Rattus norvegicus Snrpe, Small nuclear ribonucleoprotein E

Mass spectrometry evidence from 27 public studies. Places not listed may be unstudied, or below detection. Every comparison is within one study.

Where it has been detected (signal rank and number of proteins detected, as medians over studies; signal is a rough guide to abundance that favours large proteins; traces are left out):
INS-1E cells; rank 400 of 10000 (1 study)
cultured neuronal cells; rank 340 of 6300 (1 study)
atrial cardiomyocytes; rank 460 of 4400 (1 study)
bone marrow mesenchymal stromal cells; rank 680 of 7300 (1 study)
cerebral cortex; rank 510 of 3900 (1 study)
lung; rank 740 of 7600 (2 studies, 230 to 1300)
testis; rank 750 of 4400 (2 studies, 710 to 800)
ovary; rank 570 of 2400 (1 study)
PC12 cells; rank 1000 of 3700 (2 studies, 680 to 1300)
thymus; rank 1000 of 3800 (1 study)
RCS cells; rank 1000 of 3400 (1 study)
heart primordium; rank 1500 of 7200 (1 study)
primitive heart tube; rank 1900 of 7100 (1 study)
brain; rank 1300 of 3300 (3 studies, 1000 to 2800)
kidney; rank 1700 of 5100 (3 studies, 1700 to 2200)
primary hepatocytes; rank 1100 of 2200 (1 study)
cardiomyocytes; rank 1600 of 4000 (1 study)
skeletal muscle; rank 1500 of 3400 (1 study)
left atrium; rank 2000 of 5600 (1 study)
glomerulus; rank 2100 of 6200 (1 study)
right atrium; rank 2500 of 5700 (1 study)
left ventricle; rank 2500 of 5400 (1 study)
right ventricle; rank 2700 of 5300 (1 study)
liver; rank 2200 of 3400 (1 study)
INS-1 cells; rank 2700 of 5000 (1 study)
spinal cord; rank 3300 of 6700 (2 studies, 2200 to 4400)
hippocampus; rank 4200 of 8500 (2 studies, 3700 to 4800)
kidney tubules; rank 3600 of 5900 (1 study)

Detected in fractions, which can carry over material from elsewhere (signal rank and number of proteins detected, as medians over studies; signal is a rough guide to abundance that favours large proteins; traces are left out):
INS-1E cells, nucleus; rank 110 of 9300 (1 study)
liver, microsomes; rank 120 of 5400 (1 study)
INS-1E cells, cytoplasm; rank 380 of 6800 (1 study)
INS-1E cells, membranes; rank 520 of 9300 (1 study)

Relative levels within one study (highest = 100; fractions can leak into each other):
testis 100, lung 52, kidney 40, skeletal muscle 37
fractions of INS-1E cells: nucleus 100, cytoplasm 29, whole 20, membranes 13

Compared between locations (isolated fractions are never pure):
membrane fraction vs total lysate [Rattus norvegicus INS-1E cells]: 1.6-fold lower (n=3)
nucleus vs total lysate [Rattus norvegicus INS-1E cells]: 4.8-fold higher (n=3)
testis vs kidney [Rattus norvegicus]: 2.5-fold higher (n=4)